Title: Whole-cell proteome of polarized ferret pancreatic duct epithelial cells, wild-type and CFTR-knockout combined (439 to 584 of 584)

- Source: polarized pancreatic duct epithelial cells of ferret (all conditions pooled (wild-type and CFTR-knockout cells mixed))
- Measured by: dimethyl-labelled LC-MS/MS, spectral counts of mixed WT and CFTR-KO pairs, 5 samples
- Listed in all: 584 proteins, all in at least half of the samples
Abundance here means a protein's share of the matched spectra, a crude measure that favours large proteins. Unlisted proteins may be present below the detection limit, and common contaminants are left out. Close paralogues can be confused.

SEPT7 (septin-7 isoform X2): 340 ppm; ARPC1B (actin-related protein 2/3 complex subunit 1B): 340 ppm, seen in 4 of 5; PSMB1 (proteasome subunit beta type-1): 340 ppm, seen in 4 of 5; XM_004761634 (NADPH--cytochrome P450 reductase): 330 ppm, seen in 4 of 5; PSMD1 (26S proteasome non-ATPase regulatory subunit 1): 330 ppm, seen in 4 of 5; PCK2 (phosphoenolpyruvate carboxykinase): 330 ppm, seen in 4 of 5; DDX3X (ATP-dependent RNA helicase DDX3X isoform X1): 330 ppm, seen in 4 of 5; XM_013056813 (desmoplakin isoform X1): 330 ppm, seen in 3 of 5; NDUFA4 (cytochrome c oxidase subunit NDUFA4): 330 ppm, seen in 3 of 5; SERPINH1 (serpin H1): 330 ppm, seen in 4 of 5; CISD1 (CDGSH iron-sulfur domain-containing protein 1 isoform X2): 330 ppm, seen in 4 of 5; DDX5 (probable ATP-dependent RNA helicase DDX5): 330 ppm, seen in 3 of 5; XM_013047670 (rRNA 2&apos): 330 ppm, seen in 4 of 5; RAB2A (ras-related protein Rab-2A): 330 ppm, seen in 4 of 5; NDUFC2 (NADH dehydrogenase [ubiquinone] 1 subunit C2): 330 ppm, seen in 4 of 5.
HSDL2 (hydroxysteroid dehydrogenase-like protein 2): 330 ppm, seen in 4 of 5; PTMS (parathymosin): 330 ppm, seen in 4 of 5; PPA2 (inorganic pyrophosphatase 2, mitochondrial): 330 ppm, seen in 4 of 5; LOC101681748 (cytochrome b-c1 complex subunit 6, mitochondrial isoform X1): 330 ppm, seen in 3 of 5; RPS24 (40S ribosomal protein S24 isoform X1): 330 ppm, seen in 4 of 5; NDUFB10 (NADH dehydrogenase [ubiquinone] 1 beta subcomplex subunit 10): 320 ppm, seen in 4 of 5; TMED2 (transmembrane emp24 domain-containing protein 2 isoform X2): 320 ppm, seen in 4 of 5; CRABP2 (cellular retinoic acid-binding protein 2): 320 ppm, seen in 4 of 5; PSME1 (proteasome activator complex subunit 1): 320 ppm, seen in 4 of 5; ADSS (adenylosuccinate synthetase isozyme 2): 320 ppm, seen in 4 of 5; EIF4B (eukaryotic translation initiation factor 4B isoform X1): 320 ppm, seen in 3 of 5; EWSR1 (RNA-binding protein EWS isoform X1): 320 ppm, seen in 4 of 5; EVPL (envoplakin): 320 ppm, seen in 4 of 5; CD59 (glycoprotein): 320 ppm, seen in 4 of 5; XM_004751754 (ornithine aminotransferase, mitochondrial): 310 ppm, seen in 4 of 5.
NARS (asparagine--tRNA ligase, cytoplasmic isoform X1): 310 ppm, seen in 4 of 5; SUCLG2 (succinyl-CoA ligase): 310 ppm, seen in 4 of 5; PYCR2 (pyrroline-5-carboxylate reductase 2): 310 ppm, seen in 4 of 5; ASPH (aspartyl/asparaginyl beta-hydroxylase): 310 ppm, seen in 4 of 5; CCT6A (T-complex protein 1 subunit zeta): 310 ppm, seen in 4 of 5; LOC101679783 (cytochrome c oxidase subunit 5A, mitochondrial): 310 ppm, seen in 4 of 5; CAPZB (F-actin-capping protein subunit beta isoform X1): 310 ppm, seen in 4 of 5; DYNLL2 (dynein light chain 2, cytoplasmic): 310 ppm, seen in 4 of 5; CKAP4 (cytoskeleton-associated protein 4, partial): 310 ppm, seen in 4 of 5; CCT8 (T-complex protein 1 subunit theta isoform X1): 310 ppm, seen in 3 of 5; PRKCSH (glucosidase 2 subunit beta isoform X2): 310 ppm; TSTA3 (GDP-L-fucose synthase isoform X2): 300 ppm, seen in 3 of 5; RPL19 (60S ribosomal protein L19): 300 ppm, seen in 4 of 5; ADIRF (adipogenesis regulatory factor): 270 ppm, seen in 3 of 5; RPL26 (60S ribosomal protein L26): 270 ppm.
FUCA1 (tissue alpha-L-fucosidase): 270 ppm, seen in 4 of 5; NDUFA9 (NADH dehydrogenase [ubiquinone] 1 alpha subcomplex subunit 9, mitochondrial): 270 ppm, seen in 4 of 5; PTRF (polymerase I and transcript release factor): 260 ppm, seen in 4 of 5; BCAT2 (branched-chain-amino-acid aminotransferase, mitochondrial isoform X1): 260 ppm; MFGE8 (lactadherin): 260 ppm, seen in 4 of 5; XM_004751099 (isovaleryl-CoA dehydrogenase, mitochondrial): 260 ppm, seen in 4 of 5; NME1 (nucleoside diphosphate kinase A): 260 ppm, seen in 3 of 5; TACSTD2 (tumor-associated calcium signal transducer 2): 260 ppm, seen in 4 of 5; SULT2B1 (sulfotransferase family cytosolic 2B member 1): 260 ppm, seen in 4 of 5; GBAS (protein NipSnap homolog 2): 260 ppm, seen in 4 of 5; NDUFS3 (NADH dehydrogenase [ubiquinone] iron-sulfur protein 3, mitochondrial): 260 ppm, seen in 4 of 5; RPL36 (60S ribosomal protein L36): 250 ppm; RPL9 (60S ribosomal protein L9): 250 ppm, seen in 4 of 5; PTGES3 (prostaglandin E synthase 3 isoform X1): 250 ppm, seen in 4 of 5; RPL32 (60S ribosomal protein L32): 250 ppm, seen in 4 of 5.
NDUFV1 (NADH dehydrogenase [ubiquinone] flavoprotein 1, mitochondrial): 250 ppm, seen in 4 of 5; USP5 (ubiquitin carboxyl-terminal hydrolase 5 isoform X1): 250 ppm, seen in 4 of 5; RUVBL1 (ruvB-like 1): 250 ppm, seen in 4 of 5; CLTA (clathrin light chain A isoform X1): 250 ppm; ACLY (ATP-citrate synthase): 250 ppm, seen in 4 of 5; OSTF1 (osteoclast-stimulating factor 1): 250 ppm, seen in 4 of 5; LIMA1 (LIM domain and actin-binding protein 1 isoform X1): 250 ppm, seen in 4 of 5; LOC101675446 (cytochrome P450 4B1): 250 ppm, seen in 3 of 5; XM_004772535 (granulins): 250 ppm, seen in 3 of 5; ELAVL1 (ELAV-like protein 1): 240 ppm, seen in 3 of 5; HNRNPUL2 (heterogeneous nuclear ribonucleoprotein U-like protein 2): 240 ppm, seen in 3 of 5; SEC22B (vesicle-trafficking protein SEC22b): 240 ppm, seen in 4 of 5; RPL34 (60S ribosomal protein L34): 240 ppm, seen in 4 of 5; PSMB6 (proteasome subunit beta type-6): 240 ppm, seen in 4 of 5; ARPC5 (actin-related protein 2/3 complex subunit 5): 240 ppm, seen in 4 of 5.
PAICS (multifunctional protein ADE2 isoform X1): 240 ppm, seen in 3 of 5; NDRG1 (protein NDRG1): 210 ppm, seen in 3 of 5; SRSF2 (serine/arginine-rich splicing factor 2): 210 ppm, seen in 3 of 5; SOD1 (superoxide dismutase): 210 ppm, seen in 3 of 5; SLC25A13 (calcium-binding mitochondrial carrier protein Aralar2 isoform X3): 200 ppm, seen in 3 of 5; ERLIN2 (erlin-2): 200 ppm, seen in 3 of 5; DCTN2 (dynactin subunit 2 isoform X1): 200 ppm, seen in 3 of 5; TXNL1 (thioredoxin-like protein 1 isoform X1): 200 ppm, seen in 4 of 5; COPB2 (coatomer subunit beta&apos): 200 ppm, seen in 4 of 5; COPB1 (coatomer subunit beta): 200 ppm, seen in 4 of 5; ECI2 (enoyl-CoA delta isomerase 2, mitochondrial): 200 ppm, seen in 3 of 5; PSMC5 (26S protease regulatory subunit 8 isoform X1): 200 ppm, seen in 3 of 5; RPL7A (60S ribosomal protein L7a, partial): 200 ppm, seen in 3 of 5; ANP32A (acidic leucine-rich nuclear phosphoprotein 32 family member A isoform X1): 200 ppm, seen in 4 of 5; PSMB5 (proteasome subunit beta type-5): 190 ppm, seen in 4 of 5.
HEBP1 (heme-binding protein 1): 190 ppm, seen in 4 of 5; ATP1B3 (sodium/potassium-transporting ATPase subunit beta-3): 190 ppm, seen in 4 of 5; PSMD2 (26S proteasome non-ATPase regulatory subunit 2): 190 ppm, seen in 4 of 5; LOC101691884 (histone H1.5): 190 ppm, seen in 4 of 5; RPS7 (40S ribosomal protein S7): 190 ppm, seen in 4 of 5; LONP1 (lon protease homolog, mitochondrial): 190 ppm, seen in 4 of 5; ANXA6 (annexin A6 isoform X1): 190 ppm, seen in 4 of 5; DPP4 (dipeptidyl peptidase 4 isoform X2): 190 ppm, seen in 4 of 5; RPS23 (40S ribosomal protein S23): 190 ppm, seen in 4 of 5; ITGB4 (integrin beta-4 isoform X1): 190 ppm, seen in 4 of 5; SLC12A2 (carrier family 12 member 2): 190 ppm, seen in 3 of 5; NDUFA13 (NADH dehydrogenase [ubiquinone] 1 alpha subcomplex subunit 13): 190 ppm, seen in 3 of 5; LDHB (dehydrogenase B): 190 ppm, seen in 3 of 5; RNF213 (E3 ubiquitin-protein ligase RNF213 isoform X1): 190 ppm, seen in 3 of 5; U2AF2 (splicing factor U2AF 65 kDa subunit isoform X2): 190 ppm, seen in 3 of 5.
ATP1B1 (sodium/potassium-transporting ATPase subunit beta-1): 190 ppm, seen in 3 of 5; CPOX (oxygen-dependent coproporphyrinogen-III oxidase, mitochondrial): 190 ppm, seen in 3 of 5; SRSF4 (serine/arginine-rich splicing factor 4): 190 ppm, seen in 3 of 5; SRSF7 (serine/arginine-rich splicing factor 7 isoform X1): 190 ppm, seen in 3 of 5; ECI1 (enoyl-CoA delta isomerase 1, mitochondrial): 190 ppm, seen in 3 of 5; COPG1 (coatomer subunit gamma-1): 180 ppm, seen in 3 of 5; PHPT1 (14 kDa phosphohistidine phosphatase): 180 ppm, seen in 3 of 5; LOC101679700 (fatty-acid amide hydrolase 1): 180 ppm, seen in 3 of 5; NT5E (5&apos): 180 ppm, seen in 3 of 5; VASP (vasodilator-stimulated phosphoprotein isoform X2): 180 ppm, seen in 3 of 5; DGKA (diacylglycerol kinase alpha isoform X1): 180 ppm, seen in 3 of 5; RNPEP (aminopeptidase B): 180 ppm, seen in 3 of 5; ALDH7A1 (alpha-aminoadipic semialdehyde dehydrogenase): 180 ppm, seen in 3 of 5; LMAN2 (vesicular integral-membrane protein VIP36): 140 ppm, seen in 3 of 5; LDAH (UPF0554 protein C2orf43 homolog): 140 ppm, seen in 3 of 5.
MCCC2 (methylcrotonoyl-CoA carboxylase beta chain, mitochondrial isoform X1): 140 ppm, seen in 3 of 5; TGM2 (protein-glutamine gamma-glutamyltransferase 2): 140 ppm, seen in 3 of 5; FTH1 (ferritin heavy chain): 140 ppm, seen in 3 of 5; RPS15A (40S ribosomal protein S15a): 140 ppm, seen in 3 of 5; TAGLN (transgelin): 140 ppm, seen in 3 of 5; PRKAR2A (cAMP-dependent protein kinase type II-alpha regulatory subunit): 140 ppm, seen in 3 of 5; XM_004762942 (adenylate kinase 4, mitochondrial isoform X1): 130 ppm, seen in 3 of 5; SIRT5 (NAD-dependent protein deacylase sirtuin-5, mitochondrial isoform X3): 130 ppm, seen in 3 of 5; RPS26 (40S ribosomal protein S26): 130 ppm, seen in 3 of 5; XM_004748754 (lysosomal alpha-glucosidase): 130 ppm, seen in 3 of 5; XM_004777708 (NAD-dependent malic enzyme, mitochondrial): 130 ppm, seen in 3 of 5; MAGOHB (protein mago nashi homolog 2 isoform X4): 130 ppm, seen in 3 of 5; OPA1 (dynamin-like 120 kDa protein, mitochondrial isoform X3): 130 ppm, seen in 3 of 5; SLC25A12 (calcium-binding mitochondrial carrier protein Aralar1 isoform X4): 130 ppm, seen in 3 of 5; RPS20 (40S ribosomal protein S20): 130 ppm, seen in 3 of 5.
SLC3A2 (4F2 cell-surface antigen heavy chain): 130 ppm, seen in 3 of 5; RPL12 (60S ribosomal protein L12): 130 ppm, seen in 3 of 5; VDAC3 (voltage-dependent anion-selective channel protein 3 isoform X1): 130 ppm, seen in 3 of 5; S100A2 (protein S100-A2 isoform X1): 130 ppm, seen in 3 of 5; PSMD4 (26S proteasome non-ATPase regulatory subunit 4): 120 ppm, seen in 3 of 5; PHGDH (D-3-phosphoglycerate dehydrogenase): 120 ppm, seen in 3 of 5; ILVBL (acetolactate synthase-like protein isoform X3): 120 ppm, seen in 3 of 5; ATP5J2 (ATP synthase subunit f, mitochondrial): 120 ppm, seen in 3 of 5; AP1B1 (AP-1 complex subunit beta-1 isoform X1): 120 ppm, seen in 3 of 5; RAP1B (ras-related protein Rap-1b): 120 ppm, seen in 3 of 5; GALNS (N-acetylgalactosamine-6-sulfatase): 120 ppm, seen in 3 of 5.